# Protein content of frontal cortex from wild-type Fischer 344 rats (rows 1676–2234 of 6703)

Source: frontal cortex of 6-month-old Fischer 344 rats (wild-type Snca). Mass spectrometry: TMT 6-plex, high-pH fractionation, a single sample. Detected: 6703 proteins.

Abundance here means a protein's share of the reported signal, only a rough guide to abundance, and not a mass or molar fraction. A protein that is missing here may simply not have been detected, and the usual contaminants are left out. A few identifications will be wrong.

gene,protein name,amount (%)
Inpp5a,Inositol polyphosphate-5-phosphatase A,0.016
Rab8a,Ras-related protein Rab-8A,0.016
Lrrtm4,Leucine-rich repeat transmembrane neuronal protein 4,0.016
Abcd3,ATP-binding cassette sub-family D member 3,0.016
Kng1l1,T-kininogen 2,0.016
Gpc4,Glypican 4,0.016
Cadm1,Cell adhesion molecule 1,0.016
Ube4b,Ubiquitin conjugation factor E4,0.016
Strn,Striatin,0.016
Cdk17,Cyclin-dependent kinase 17,0.016
Plpbp,Pyridoxal phosphate homeostasis protein,0.016
Cacna1b,Voltage-dependent N-type calcium channel subunit alpha,0.016
Umps,,0.016
Map4k3,Mitogen-activated protein kinase kinase kinase kinase 3,0.016
Cpne4,Copine-4,0.016
Supt5h,Transcription elongation factor SPT5,0.016
Clmn,Calmin,0.016
Fech,Ferrochelatase,0.016
Sestd1,SEC14 domain and spectrin repeat-containing protein 1,0.016
Hace1,E3 ubiquitin-protein ligase HACE1,0.016
Gmfb,Glia maturation factor beta,0.016
Braf,non-specific serine/threonine protein kinase,0.016
Vapa,Vesicle-associated membrane protein-associated protein A,0.016
Dmd,Dystrophin,0.016
Tkfc,Triokinase/FMN cyclase,0.016
Pip4k2c,Phosphatidylinositol 5-phosphate 4-kinase type-2 gamma,0.016
Erp44,,0.016
Ndufb3l1,NADH dehydrogenase [ubiquinone] 1 beta subcomplex subunit 3,0.016
Ndufv3,NADH:ubiquinone oxidoreductase subunit V3,0.015
Pde4a,"3',5'-cyclic-AMP phosphodiesterase 4A",0.015
Chp1,Calcineurin B homologous protein 1,0.015
Sgsm1,Small G protein signaling modulator 1,0.015
Agfg1,Arf-GAP domain and FG repeat-containing protein 1,0.015
Sema4a,Semaphorin-4A,0.015
Pdap1,28 kDa heat- and acid-stable phosphoprotein,0.015
Hist2h3c2,Histone H3.1,0.015
Ighm,Immunoglobulin heavy constant epsilon,0.015
Skic8,Superkiller complex protein 8,0.015
Zwint,Outer kinetochore KNL1 complex subunit ZWINT,0.015
Pgrmc2,Membrane-associated progesterone receptor component 2,0.015
Rps23,Small ribosomal subunit protein uS12,0.015
Plch2,Phosphoinositide phospholipase C,0.015
Rasal2,RAS protein activator like 2,0.015
Naa50,N-alpha-acetyltransferase 50,0.015
Decr1,"2,4-dienoyl-CoA reductase [(3E)-enoyl-CoA-producing], mitochondrial",0.015
Cttnbp2,Cortactin-binding protein 2,0.015
Rabgef1,Rabgef1 protein,0.015
Dmtn,Dematin actin binding protein,0.015
Slc15a2,Solute carrier family 15 member 2,0.015
Faf2,FAS-associated factor 2,0.015
Nlrx1,NLR family member X1,0.015
Cyrib,Fam49b protein,0.015
Pgp,Glycerol-3-phosphate phosphatase,0.015
Cisd2,CDGSH iron sulfur domain 2,0.015
Usp47,Ubiquitin carboxyl-terminal hydrolase,0.015
Lypla2,Acyl-protein thioesterase 2,0.015
Spr,Sepiapterin reductase,0.015
Utrn,Utrophin,0.015
Rab21,Ras-related protein Rab-21,0.015
Cemip2,hyaluronoglucosaminidase,0.015
Hnrnpf,Heterogeneous nuclear ribonucleoprotein F,0.015
Ggt7,Glutathione hydrolase 7,0.015
Ehd1,EH domain-containing protein 1,0.015
Grpel1,"GrpE protein homolog 1, mitochondrial",0.015
Elmo2,Engulfment and cell motility 2,0.015
Hibch,"3-hydroxyisobutyryl-CoA hydrolase, mitochondrial",0.015
Nup98,Nuclear pore complex protein Nup98-Nup96,0.015
Rps15a,Small ribosomal subunit protein uS8,0.015
Acbd6,Acyl-CoA-binding domain-containing protein 6,0.015
Tfam,"Transcription factor A, mitochondrial",0.015
Cetn2,Centrin 2,0.015
Serbp1,SERPINE1 mRNA-binding protein 1,0.015
Snx30,Sorting nexin-30,0.015
Polr2b,DNA-directed RNA polymerase,0.015
Eif2a,Eukaryotic translation initiation factor 2A,0.015
Elmo1,Engulfment and cell motility 1,0.015
Dync1i1,Cytoplasmic dynein 1 intermediate chain 1,0.015
Cldn11,Claudin-11,0.015
Rasa1,Ras GTPase-activating protein 1,0.015
Osbp2,Oxysterol-binding protein,0.015
Selenbp1,Methanethiol oxidase,0.015
Trappc10,Trafficking protein particle complex subunit 10,0.015
Nt5c2,Cytosolic purine 5'-nucleotidase,0.015
Mpp3,MAGUK p55 subfamily member 3,0.015
Mmut,"Methylmalonyl-CoA mutase, mitochondrial",0.015
Gbe1,"1,4-alpha-glucan branching enzyme",0.015
Pam,Peptidylglycine alpha-amidating monooxygenase,0.015
Edf1,Endothelial differentiation-related factor 1,0.015
Pon2,Serum paraoxonase/arylesterase 2,0.015
Ophn1,Oligophrenin-1,0.015
Rpl28,Large ribosomal subunit protein eL28,0.015
Ndufs7,,0.015
Prodh,Proline dehydrogenase,0.015
Prex2,"Phosphatidylinositol 3,4,5-trisphosphate-dependent Rac exchanger 2 protein",0.015
Grk2,Beta-adrenergic receptor kinase 1,0.015
Hexa,Beta-hexosaminidase subunit alpha,0.015
Oxsm,"3-oxoacyl-[acyl-carrier-protein] synthase, mitochondrial",0.015
Bcat1,"Branched-chain-amino-acid aminotransferase, cytosolic",0.015
Slc6a17,Sodium-dependent neutral amino acid transporter SLC6A17,0.015
Trappc12,Trafficking protein particle complex subunit 12,0.015
Dtna,Dystrobrevin,0.015
Arfgap2,ADP-ribosylation factor GTPase-activating protein 2,0.015
Pitrm1,"Presequence protease, mitochondrial",0.015
Ttc7b,Tetratricopeptide repeat protein 7B,0.015
Tsc2,Tuberin,0.015
Csmd2,CUB and Sushi multiple domains 2,0.015
Vps4a,Vacuolar protein sorting-associated protein 4A,0.015
Eri3,ERI1 exoribonuclease family member 3,0.015
App,Amyloid-beta precursor protein,0.015
C1qbp,"Complement component 1 Q subcomponent-binding protein, mitochondrial",0.015
Ftl1/Ripor2,Ferritin light chain 1,0.015
Hnrnph1,Heterogeneous nuclear ribonucleoprotein H,0.015
Emc3,ER membrane protein complex subunit 3,0.015
Atxn2l,Atxn2l protein,0.015
Atp9a,Phospholipid-transporting ATPase,0.015
Phpt1,,0.015
Ipcef1,Interactor protein for cytohesin exchange factors 1,0.015
Gpx4,Phospholipid hydroperoxide glutathione peroxidase,0.015
Dab2ip,Disabled homolog 2-interacting protein,0.015
Drg1,Developmentally-regulated GTP-binding protein 1,0.015
Dpp9,dipeptidyl-peptidase IV,0.015
Scg2,Secretogranin-2,0.015
Uba3,NEDD8-activating enzyme E1 catalytic subunit,0.015
Tgm2,Protein-glutamine gamma-glutamyltransferase 2,0.015
Mtmr12,Myotubularin-related protein 12,0.015
Rplp2,Large ribosomal subunit protein P2,0.015
Vps45,Vacuolar protein sorting-associated protein 45,0.015
Ndufa2,NADH dehydrogenase [ubiquinone] 1 alpha subcomplex subunit 2,0.015
Agtpbp1,Cytosolic carboxypeptidase 1,0.015
Ppfia2,PTPRF interacting protein alpha 2,0.015
Slc25a23,Mitochondrial adenyl nucleotide antiporter SLC25A23,0.015
Kif3a,Kinesin-like protein,0.015
Fis1,Mitochondrial fission 1 protein,0.015
Capns1,Calpain small subunit 1,0.015
Psma5,Proteasome subunit alpha type-5,0.015
Rps20,Small ribosomal subunit protein uS10,0.015
Rab11fip5,Rab11 family-interacting protein 5,0.015
Fahd1,"Oxaloacetate tautomerase FAHD1, mitochondrial",0.015
Dnpep,Aspartyl aminopeptidase,0.015
Mobp,Myelin-associated oligodendrocyte basic protein,0.015
Sh3bgrl2,SH3 domain-binding glutamic acid-rich-like protein,0.015
Ywhab,14-3-3 protein beta/alpha,0.015
Apex1,DNA repair nuclease/redox regulator APEX1,0.015
Coro7,Coronin-7,0.015
Rala,Ras-related protein Ral-A,0.014
Tial1,Nucleolysin TIAR,0.014
Rapgef1,CRK SH3-binding GNRP,0.014
Nptxr,Neuronal pentraxin receptor,0.014
Rpl9,Large ribosomal subunit protein uL6,0.014
Myo1c,Unconventional myosin-Ic,0.014
Isyna1,Inositol-3-phosphate synthase 1,0.014
Ppp1cb,Serine/threonine-protein phosphatase PP1-beta catalytic subunit,0.014
Fabp3,"Fatty acid-binding protein, heart",0.014
Pfdn6,Prefoldin subunit 6,0.014
Sult4a1,Sulfotransferase 4A1,0.014
Usp11,Ubiquitin carboxyl-terminal hydrolase 11,0.014
Rpl11,Large ribosomal subunit protein uL5,0.014
Psmd5,26S proteasome non-ATPase regulatory subunit 5,0.014
Hsdl1,Inactive hydroxysteroid dehydrogenase-like protein 1,0.014
Tnc,Tenascin,0.014
Ppil1,Peptidyl-prolyl cis-trans isomerase,0.014
Mogs,Mannosyl-oligosaccharide glucosidase,0.014
Clu,Clusterin,0.014
Tpm4,Tropomyosin alpha-4 chain,0.014
Manf,Mesencephalic astrocyte-derived neurotrophic factor,0.014
Sort1,Sortilin,0.014
Map6d1,,0.014
Sfxn1,Sideroflexin-1,0.014
Iqgap1,Iqgap1 protein,0.014
Acp1,Low molecular weight phosphotyrosine protein phosphatase,0.014
Hectd1,E3 ubiquitin-protein ligase,0.014
Get3,ATPase Get3,0.014
Bgn,Biglycan,0.014
Igbp1,Immunoglobulin-binding protein 1,0.014
Ralgapa1,Ral GTPase-activating protein subunit alpha-1,0.014
Nit2,Omega-amidase NIT2,0.014
Mtmr1,"phosphatidylinositol-3,5-bisphosphate 3-phosphatase",0.014
Rpa1,Replication protein A subunit,0.014
Dop1b,DOP1 leucine zipper like protein B,0.014
Pikfyve,1-phosphatidylinositol 3-phosphate 5-kinase,0.014
Akr1b7,"Aldo-keto reductase family 1, member B7",0.014
Vps18,Vacuolar protein sorting-associated protein 18 homolog,0.014
Wdr48,WD repeat-containing protein 48,0.014
Stk32c,Serine/threonine-protein kinase 32C,0.014
Gorasp2,Golgi reassembly-stacking protein 2,0.014
Exoc6,Exocyst complex component 6,0.014
Eif4e,Eukaryotic translation initiation factor 4E,0.014
Ttll12,Tubulin tyrosine ligase like 12,0.014
Trim46,Tripartite motif-containing protein 46,0.014
Ythdc2,,0.014
Gcdh,"Glutaryl-CoA dehydrogenase, mitochondrial",0.014
Nqo1,NAD(P)H dehydrogenase [quinone] 1,0.014
Apoo,MICOS complex subunit,0.014
Pacsin2,Protein kinase C and casein kinase substrate in neurons 2 protein,0.014
Armt1,Damage-control phosphatase ARMT1,0.014
Rpl19,Large ribosomal subunit protein eL19,0.014
GLTP,Glycolipid transfer protein,0.014
Sec61a1,Protein transport protein Sec61 subunit alpha isoform 1,0.014
Rab4b,Ras-related protein Rab-4B,0.014
Scarb2,Lysosome membrane protein 2,0.014
Slc44a1,Choline transporter-like protein 1,0.014
Nectin1,Nectin-1,0.014
Ppt1,Palmitoyl-protein thioesterase 1,0.014
Sar1a,small monomeric GTPase,0.014
Tmx4,Thioredoxin-related transmembrane protein 4,0.014
Gnpda2,Glucosamine-6-phosphate isomerase,0.014
Fubp1,Far upstream element-binding protein 1,0.014
Clic1,Chloride intracellular channel protein 1,0.014
Cyb5r3,NADH-cytochrome b5 reductase 3,0.014
Csnk1g3,Casein kinase I isoform gamma-3,0.014
Atl2,Atlastin GTPase 2,0.014
Wdr5,WD repeat-containing protein 5,0.014
Iqsec2,IQ motif and Sec7 domain ArfGEF 2,0.014
Rpl36a,Large ribosomal subunit protein eL42,0.014
Dennd5a,DENN domain-containing protein 5A,0.014
Naga,Alpha-N-acetylgalactosaminidase,0.014
Plxnd1,Plexin-D1,0.014
Coro2a,Coronin,0.014
Gabra3,Gamma-aminobutyric acid receptor subunit alpha-3,0.014
Zc3h15,Zinc finger CCCH domain-containing protein 15,0.014
Akr7a2,Aflatoxin B1 aldehyde reductase member 2,0.014
Gss,Glutathione synthetase,0.014
Cd9,CD9 antigen,0.014
Abcb8,Mitochondrial potassium channel ATP-binding subunit,0.014
Smarcc2,"SWI/SNF related, matrix associated, actin dependent regulator of chromatin, subfamily c, member 2",0.014
Dis3l2,DIS3-like exonuclease 2,0.014
Kyat1,Kynurenine--oxoglutarate transaminase 1,0.014
Eif4a3,Eukaryotic initiation factor 4A-III,0.014
Aldh18a1,,0.014
Tmx1,Thioredoxin-related transmembrane protein 1,0.014
Mdga2,MAM domain-containing glycosylphosphatidylinositol anchor protein 2,0.014
Lpcat4,Lysophosphatidylcholine acyltransferase 4,0.014
Khdrbs1,"KH domain-containing, RNA-binding, signal transduction-associated protein 1",0.014
Ptcd3,Small ribosomal subunit protein mS39,0.014
Cdkl5,Cyclin-dependent kinase-like 5,0.014
Arl2,ADP-ribosylation factor-like protein 2,0.014
Syt17,Synaptotagmin-17,0.014
Cpt2,"Carnitine O-palmitoyltransferase 2, mitochondrial",0.014
Dnajb1,"DnaJ (Hsp40) homolog, subfamily B, member 1 (Predicted), isoform CRA_b",0.014
Baz1b,,0.014
Igh-1a,Ig gamma-2B chain C region,0.014
Hid1,HID1 domain containing,0.014
Ubash3b,,0.014
Pde1a,Phosphodiesterase,0.014
Nedd4,E3 ubiquitin-protein ligase NEDD4,0.014
Armc10,Armadillo repeat-containing protein 10,0.014
Fam120a,Family with sequence similarity 120 member A,0.014
Nploc4,Nuclear protein localization protein 4 homolog,0.014
Dnm2,Dynamin-2,0.014
Csnk2b,Casein kinase II subunit beta,0.014
Pabpc4,Polyadenylate-binding protein,0.013
Clpx,"ATP-dependent clpX-like chaperone, mitochondrial",0.013
Flad1,FAD synthase,0.013
Arl6,ADP-ribosylation factor-like protein 6,0.013
Camkk1,Calcium/calmodulin-dependent protein kinase kinase 1,0.013
Gsr,Glutathione reductase,0.013
Rpl10,Large ribosomal subunit protein uL16,0.013
Pcyox1l,Pcyox1l protein,0.013
Ctps1,CTP synthase,0.013
Chmp4bl1,Chromatin modifying protein 4B-like 1,0.013
Gpx1,Glutathione peroxidase 1,0.013
Chm,Rab proteins geranylgeranyltransferase component A 1,0.013
Ccdc177,Coiled-coil domain containing 177,0.013
Neo1,Neogenin,0.013
Pgap1,GPI inositol-deacylase,0.013
Parp1,Poly [ADP-ribose] polymerase 1,0.013
Prpsap2,Phosphoribosyl pyrophosphate synthase-associated protein 2,0.013
Myl12b/Rlc-a,Myosin regulatory light chain 12B,0.013
Scamp1,Secretory carrier-associated membrane protein 1,0.013
Nudt3,Diphosphoinositol polyphosphate phosphohydrolase 1,0.013
Rimbp2,RIMS-binding protein 2,0.013
Tmem132a,Transmembrane protein 132A,0.013
Ik,Protein Red,0.013
C2cd5,C2 domain-containing protein 5,0.013
Lin7a,Protein lin-7 homolog A,0.013
Fnta,Protein farnesyltransferase/geranylgeranyltransferase type-1 subunit alpha,0.013
Ildr2,Immunoglobulin-like domain containing receptor 2,0.013
Zfp638,Zinc finger protein 638,0.013
Necab1,N-terminal EF-hand calcium-binding protein 1,0.013
Nap1l4,Nucleosome assembly protein 1-like 4,0.013
Cdc42ep4,CDC42 effector protein 4,0.013
Fam91a1,Fam91a1 protein,0.013
Eif3h,Eukaryotic translation initiation factor 3 subunit H,0.013
Hmgcl,"Hydroxymethylglutaryl-CoA lyase, mitochondrial",0.013
Slc32a1,Vesicular inhibitory amino acid transporter,0.013
Mlycd,"Malonyl-CoA decarboxylase, mitochondrial",0.013
Exoc3,Exocyst complex component 3,0.013
Rheb,GTP-binding protein Rheb,0.013
Rps6kb1,Ribosomal protein S6 kinase beta-1,0.013
Cpeb4,Cytoplasmic polyadenylation element binding protein 4,0.013
Tars3,threonine--tRNA ligase,0.013
Psmd8,26S proteasome non-ATPase regulatory subunit 8,0.013
Rb1cc1,RB1-inducible coiled-coil protein 1,0.013
Kras,GTPase KRas,0.013
Tmem30a,Cell cycle control protein 50A,0.013
Slc44a2,Choline transporter-like protein 2,0.013
Erap1,Endoplasmic reticulum aminopeptidase 1,0.013
Cd34,CD34 antigen isoform 2,0.013
Ube2k,Ubiquitin-conjugating enzyme E2K,0.013
Micu3,"Calcium uptake protein 3, mitochondrial",0.013
Gga3,ADP-ribosylation factor-binding protein GGA3,0.013
Atp2c1,Calcium-transporting ATPase type 2C member 1,0.013
Gsk3a,Glycogen synthase kinase-3 alpha,0.013
Nipsnap3b,Nipsnap homolog 3A (C. elegans),0.013
Reps1,RALBP1 associated Eps domain containing 1,0.013
Slc25a10,Mitochondrial dicarboxylate carrier,0.013
Cdv3,Protein CDV3 homolog,0.013
Bzw1,eIF5-mimic protein 2,0.013
Gmppa,Mannose-1-phosphate guanylyltransferase regulatory subunit alpha,0.013
Abraxas2,"Abraxas 2, BRISC complex subunit",0.013
Tbca,Tubulin-specific chaperone A,0.013
Rgs14,Regulator of G-protein signaling 14,0.013
Calcoco1,Calcium-binding and coiled-coil domain-containing protein 1,0.013
Ndufa11,NADH dehydrogenase [ubiquinone] 1 alpha subcomplex subunit 11,0.013
Cryl1,Lambda-crystallin homolog,0.013
Kif3b,Kinesin-like protein,0.013
Slit1,Slit homolog 1 protein,0.013
Ltn1,E3 ubiquitin-protein ligase listerin,0.013
Asah1,Acid ceramidase,0.013
Arhgap25,Rho GTPase activating protein 25,0.013
Tmem94,Transmembrane protein 94,0.013
Serpina3n,Serine protease inhibitor A3N,0.013
Epn1,Epsin-1,0.013
Smap1,Small ArfGAP 1,0.013
Czib,CXXC motif containing zinc binding protein,0.013
Tes,Testin,0.013
Ipo4,Importin 4,0.013
Dip2a,Disco-interacting protein 2 homolog A,0.013
Tom1l2,Target of myb1 like 2 membrane trafficking protein,0.013
Oxnad1,Oxidoreductase NAD-binding domain-containing protein 1,0.013
Stxbp5l,Syntaxin binding protein 5L,0.013
Pls1,Plastin 1,0.013
Diras1,DIRAS family GTPase 1,0.013
Cc2d1a,Coiled-coil and C2 domain-containing protein 1A,0.013
Armc8,Armadillo repeat-containing protein 8,0.013
Usp15,Ubiquitin carboxyl-terminal hydrolase 15,0.013
Atp8a2,Phospholipid-transporting ATPase,0.013
Ranbp3,RAN binding protein 3,0.013
Clec16a,C-type lectin domain containing 16A,0.013
Gpc1,Glypican-1,0.013
Slc12a6,"Solute carrier family 12, member 6",0.013
Ankrd29,Ankyrin repeat domain 29,0.013
Igf2r,Cation-independent mannose-6-phosphate receptor,0.013
Rps24,Small ribosomal subunit protein eS24,0.013
Dynll1,"Dynein light chain 1, cytoplasmic",0.013
Ptpra,Receptor-type tyrosine-protein phosphatase,0.013
Sbds,Ribosome maturation protein SBDS,0.013
Fmnl1,Formin-like 1,0.013
Pfkfb2,"6-phosphofructo-2-kinase/fructose-2,6-bisphosphatase 2",0.013
Itgb1,Integrin beta-1,0.013
Elp3,Elongator complex protein 3,0.013
Tubgcp2,,0.013
Bltp3b,Bridge-like lipid transfer protein family member 3B,0.013
Pak5,Serine/threonine-protein kinase PAK 5,0.013
Hspa13,Heat shock 70 kDa protein 13,0.013
Acox1,Peroxisomal acyl-coenzyme A oxidase 1,0.013
Ndufa6,NADH dehydrogenase [ubiquinone] 1 alpha subcomplex subunit 6,0.013
Psme1,Proteasome activator complex subunit 1,0.013
Spcs2,Signal peptidase complex subunit 2,0.013
Rasa2,Ras GTPase-activating protein 2,0.013
Nqo2,Ribosyldihydronicotinamide dehydrogenase [quinone],0.013
Cacnb4,Voltage-dependent L-type calcium channel subunit beta-4,0.013
Acat2,"Acetyl-CoA acetyltransferase, cytosolic",0.013
Kif1b,Kinesin-like protein KIF1B,0.013
Smap2,Smap2 protein,0.013
Abhd16a,Phosphatidylserine lipase ABHD16A,0.013
Tmt1a,Thiol methyltransferase 1A,0.013
Arf6,ADP-ribosylation factor 6,0.013
Cpt1c,Palmitoyl thioesterase CPT1C,0.013
Dgkq,Diacylglycerol kinase theta,0.013
H1-0,Histone H1.0,0.013
Serpinh1,Serpin H1,0.013
Npm1,Nucleophosmin,0.013
Usp31,ubiquitinyl hydrolase 1,0.013
Fgg,Fibrinogen gamma chain,0.013
Dnajc3,DnaJ homolog subfamily C member 3,0.013
Hspa14,Heat shock 70 kDa protein 14,0.013
Ruvbl1,RuvB-like 1,0.013
Eif2b3,Translation initiation factor eIF2B subunit gamma,0.013
Xrn1,5'-3' exoribonuclease 1,0.013
Brox,BRO1 domain-containing protein BROX,0.013
Snx12,Sorting nexin 12,0.013
Lrrc4b,Leucine-rich repeat-containing protein 4B,0.013
Rnh1,Ribonuclease inhibitor,0.013
Magi3,"Membrane-associated guanylate kinase, WW and PDZ domain-containing protein 3",0.013
Txndc5,Thioredoxin domain-containing protein 5,0.013
A0A0G2JUZ5,,0.013
Snu13,NHP2-like protein 1,0.013
Fam81a,Protein FAM81A,0.013
Guk1,Guanylate kinase,0.013
Purg,Purine-rich element binding protein G,0.013
Myo1e,Unconventional myosin-Ie,0.012
Wnk1,Serine/threonine-protein kinase WNK1,0.012
Mtpn,Myotrophin,0.012
Enoph1,Enolase-phosphatase E1,0.012
Stoml2,"Stomatin-like protein 2, mitochondrial",0.012
Wdr13,WD repeat domain 13,0.012
Ppm1h,Protein phosphatase 1H,0.012
Gabarapl2,Gamma-aminobutyric acid receptor-associated protein-like 2,0.012
Nhlrc2,NHL repeat-containing protein 2,0.012
Eif2ak2,"Interferon-induced, double-stranded RNA-activated protein kinase",0.012
Iqsec3,IQ motif and SEC7 domain-containing protein 3,0.012
Nme1,Nucleoside diphosphate kinase A,0.012
Bzw2,eIF5-mimic protein 1,0.012
Pitpnb,Phosphatidylinositol transfer protein beta isoform,0.012
Myl6,Myosin light polypeptide 6,0.012
Tomm40,Mitochondrial import receptor subunit TOM40 homolog,0.012
Gstz1,Maleylacetoacetate isomerase,0.012
Rab27b,Ras-related protein Rab-27B,0.012
Thnsl1,Threonine synthase-like 1,0.012
Arf5,ADP-ribosylation factor 5,0.012
Hip1,Huntingtin interacting protein 1,0.012
Camsap3,"Calmodulin regulated spectrin-associated protein family, member 3",0.012
Shroom2,Protein Shroom2,0.012
Lzts1,Leucine zipper putative tumor suppressor 1,0.012
Pgrmc1,Membrane-associated progesterone receptor component 1,0.012
Kit,Tyrosine-protein kinase receptor,0.012
Ccdc127,Coiled-coil domain-containing protein 127,0.012
Csk,Tyrosine-protein kinase CSK,0.012
Esyt1,Extended synaptotagmin-1,0.012
Afg1l,AFG1-like ATPase,0.012
Rabgap1l,RAB GTPase activating protein 1-like,0.012
Eipr1,EARP and GARP complex-interacting protein 1,0.012
Clcn6,Chloride channel protein,0.012
Sart3,"Spliceosome associated factor 3, U4/U6 recycling protein",0.012
G3bp2,Ras GTPase-activating protein-binding protein 2,0.012
Eif3j,Eukaryotic translation initiation factor 3 subunit J,0.012
Lnpk,Endoplasmic reticulum junction formation protein lunapark,0.012
Tprg1l,Tumor protein p63-regulated gene 1-like protein,0.012
A0A0G2K1L8,,0.012
Ro60,RNA-binding protein RO60,0.012
Chchd6,MICOS complex subunit Mic25,0.012
Sms,Spermine synthase,0.012
Afm,Afamin,0.012
Atp5if1,"ATPase inhibitor, mitochondrial",0.012
Tiam1,,0.012
Rpn2,Dolichyl-diphosphooligosaccharide--protein glycosyltransferase subunit 2,0.012
Smarca2,"SWI/SNF related, matrix associated, actin dependent regulator of chromatin, subfamily a, member 2",0.012
Slc25a1,"Tricarboxylate transport protein, mitochondrial",0.012
Fam120b,Constitutive coactivator of peroxisome proliferator-activated receptor gamma,0.012
Gde1,Glycerophosphodiester phosphodiesterase 1,0.012
Tdrd7,Tudor domain-containing protein 7,0.012
Vwa8,von Willebrand factor A domain-containing protein 8,0.012
Eps15,Epidermal growth factor receptor pathway substrate 15,0.012
Hsd17b8,(3R)-3-hydroxyacyl-CoA dehydrogenase,0.012
Lmtk2,Serine/threonine-protein kinase LMTK2,0.012
Eml4,Echinoderm microtubule-associated protein-like 4,0.012
Acy1a,Aminoacylase-1A,0.012
Gtpbp1,GTP-binding protein 1,0.012
Ca4,Carbonic anhydrase 4,0.012
Dhx15,RNA helicase,0.012
Nkiras1,NFKB inhibitor interacting Ras-like 1,0.012
Tns1,Tensin 1,0.012
Tacc1,"Transforming, acidic coiled-coil containing protein 1",0.012
Serpinb9,,0.012
Abhd12,Lysophosphatidylserine lipase ABHD12,0.012
Mast1,Microtubule-associated serine/threonine-protein kinase 1,0.012
Prmt8,Protein arginine methyltransferase 8,0.012
Sema4d,Semaphorin 4D,0.012
Pick1,PRKCA-binding protein,0.012
Gpcpd1,Glycerophosphocholine phosphodiesterase GPCPD1,0.012
Srpra,Signal recognition particle receptor subunit alpha,0.012
Ewsr1,RNA-binding protein EWS,0.012
Pdzd8,PDZ domain-containing protein 8,0.012
Cpm,,0.012
Mpc1,Mitochondrial pyruvate carrier 1,0.012
Vars2,"Valine--tRNA ligase, mitochondrial",0.012
Stt3b,Dolichyl-diphosphooligosaccharide--protein glycosyltransferase subunit STT3B,0.012
Apba1,Amyloid-beta A4 precursor protein-binding family A member 1,0.012
Gla,Alpha-galactosidase,0.012
Sec22b,Vesicle-trafficking protein SEC22b,0.012
Rabl6,"RAB, member RAS oncogene family-like 6",0.012
Pgls,6-phosphogluconolactonase,0.012
Ak4,"Adenylate kinase 4, mitochondrial",0.012
Acox3,Peroxisomal acyl-coenzyme A oxidase 3,0.012
Dpm1,Dolichol-phosphate mannosyltransferase subunit 1,0.012
Uap1l1,UDP-N-acetylhexosamine pyrophosphorylase-like protein 1,0.012
Ankib1,Ankyrin repeat and IBR domain-containing protein 1,0.012
Pik3c2a,Phosphatidylinositol 4-phosphate 3-kinase C2 domain-containing subunit alpha,0.012
Ppm1e,Protein phosphatase 1E,0.012
Tenm3,Teneurin-3,0.012
Tnpo1,Transportin-1,0.012
Pde4d,"3',5'-cyclic-AMP phosphodiesterase 4D",0.012
Bpgm,Phosphoglycerate mutase,0.012
Cyth2,Cytohesin-2,0.012
Tdrkh,Tudor and KH domain containing,0.012
Exd2,Exonuclease 3'-5' domain-containing protein 2,0.012
Ist1,IST1 homolog,0.012
Lars2,leucine--tRNA ligase,0.012
Rbbp9,Serine hydrolase RBBP9,0.012
Traf3,TNF receptor-associated factor,0.012
Hpcal4,Hippocalcin-like protein 4,0.012
Tsr2,Pre-rRNA-processing protein TSR2 homolog,0.012
Nrn1,Neuritin,0.012
Sf3b2,"Splicing factor 3b, subunit 2",0.012
Padi2,Protein-arginine deiminase type-2,0.012
Epdr1,Mammalian ependymin-related protein 1,0.012
Prrc2a,Protein PRRC2A,0.012
Comt,Catechol O-methyltransferase,0.012
Cr1l,Complement component receptor 1-like protein,0.012
Plcg1,"1-phosphatidylinositol 4,5-bisphosphate phosphodiesterase gamma-1",0.012
Scn1a,Sodium channel protein type 1 subunit alpha,0.012
Kifbp,KIF-binding protein,0.012
Psmb1,Proteasome subunit beta type-1,0.012
Lpgat1,Lysophosphatidylglycerol acyltransferase 1,0.012
Mrpl11,Large ribosomal subunit protein uL11m,0.012
Rdh11,NADP-retinol dehydrogenase,0.012
Txnrd3,thioredoxin-disulfide reductase (NADPH),0.012
Spta1,"Spectrin alpha chain, erythrocytic 1",0.012
Gnpat,Dihydroxyacetone phosphate acyltransferase,0.012
Srsf1,Serine/arginine-rich splicing factor 1,0.012
Prpsap1,Phosphoribosyl pyrophosphate synthase-associated protein 1,0.012
Ddx6,Probable ATP-dependent RNA helicase DDX6,0.012
Herc2,E3 ubiquitin-protein ligase HERC2,0.012
Upp1,Uridine phosphorylase,0.012
Srp54,Signal recognition particle subunit SRP54,0.012
Cadm4,Cell adhesion molecule 4,0.012
Pepd,Xaa-Pro dipeptidase,0.012
Raly,"RCG37353, isoform CRA_b",0.012
Glrx2,"Glutaredoxin-2, mitochondrial",0.012
Tbc1d17,,0.012
Eif3i,Eukaryotic translation initiation factor 3 subunit I,0.012
Kiaa1549,KIAA1549 homolog,0.012
Psd2,Pleckstrin and Sec7 domain containing 2,0.012
Them6,Protein THEM6,0.012
Eif3e,Eukaryotic translation initiation factor 3 subunit E,0.012
Eefsec,"Eukaryotic elongation factor, selenocysteine-tRNA-specific",0.012
Gstk1,Glutathione S-transferase kappa 1,0.012
Olfm1,Noelin,0.012
Dag1,Dystroglycan 1,0.012
Pyroxd2,Pyridine nucleotide-disulfide oxidoreductase domain-containing protein 2,0.012
Cops3,COP9 signalosome complex subunit 3,0.012
Dcps,m7GpppX diphosphatase,0.012
Mpst,3-mercaptopyruvate sulfurtransferase,0.012
Sh3bgrl,SH3 domain-binding glutamic acid-rich-like protein,0.012
Eif5b,Eukaryotic translation initiation factor 5B,0.011
Supt16h,FACT complex subunit,0.011
Cbx3,Chromobox 3,0.011
Olfm3,Noelin-3,0.011
Gpt,Alanine aminotransferase 1,0.011
Brinp1,BMP/retinoic acid-inducible neural-specific protein 1,0.011
Ilf2,Interleukin enhancer-binding factor 2,0.011
Vps16,,0.011
Pcp4,Calmodulin regulator protein PCP4,0.011
Nrxn2,Neurexin-2,0.011
Pdxdc1,Pyridoxal-dependent decarboxylase domain-containing protein 1,0.011
Pir,Pirin,0.011
Agps,"Alkyldihydroxyacetonephosphate synthase, peroxisomal",0.011
Dmac2l,"ATP synthase subunit s, mitochondrial",0.011
Ppp6c,Serine/threonine-protein phosphatase 6 catalytic subunit,0.011
Eml1,Echinoderm microtubule-associated protein-like 1,0.011
Nup155,Nuclear pore complex protein Nup155,0.011
Wdr37,WD repeat-containing protein 37,0.011
Mcts1,Malignant T-cell-amplified sequence 1,0.011
A0A0G2JZD1,,0.011
Prrc2b,Proline-rich coiled-coil 2B,0.011
Ppm1g,Protein phosphatase 1G,0.011
Vps39,VPS39 subunit of HOPS complex,0.011
Idi1,Isopentenyl-diphosphate Delta-isomerase 1,0.011